== Flavobacterium johnsoniae Fjoh_4761, Superoxide dismutase [A5FAL1] ==

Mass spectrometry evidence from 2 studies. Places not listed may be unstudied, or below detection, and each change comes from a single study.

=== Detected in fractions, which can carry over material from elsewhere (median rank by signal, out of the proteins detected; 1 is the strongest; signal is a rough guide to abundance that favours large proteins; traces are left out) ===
cultured cells, outer membrane; #24 of 1800 (1 study)
cultured cells, membranes; #290 of 1800 (1 study)
cultured cells, soluble fraction; #610 of 2400 (1 study)